**Oryza sativa P0506F02.114 (GTP-binding protein DRG) [A0A0P0X9W5]**

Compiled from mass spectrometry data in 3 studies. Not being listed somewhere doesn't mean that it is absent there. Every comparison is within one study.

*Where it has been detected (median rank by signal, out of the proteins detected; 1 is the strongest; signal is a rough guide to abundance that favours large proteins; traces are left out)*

* seed — no. 1400 of 6000 (1 study)
* leaf — no. 2000 of 7700 (2 studies, 1900 to 2100)
* seedling — no. 1800 of 4200 (1 study)